Uncharacterized protein (MXAN_6302), Myxococcus xanthus [Q1CYU6]

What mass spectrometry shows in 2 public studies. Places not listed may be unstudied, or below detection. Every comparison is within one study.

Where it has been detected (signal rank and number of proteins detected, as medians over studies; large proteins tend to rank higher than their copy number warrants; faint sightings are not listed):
- cultured cells [rank 1700 of 4500 (2 studies, 1100 to 2300)]

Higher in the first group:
- exponentially growing suspension cultures of Myxococcus xanthus DK1622 in CTT medium | ddiA deletion vs wild type | 1.9-fold (n=4)
- exponentially growing suspension cultures of Myxococcus xanthus DK1622 in CTT medium | ddiA deletion vs wild type, both treated with mitomycin C for 5 h | 1.7-fold (n=4)

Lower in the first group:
- exponentially growing suspension cultures of Myxococcus xanthus DK1622 in CTT medium | mitomycin C (5 h) vs untreated | 2.3-fold (n=4)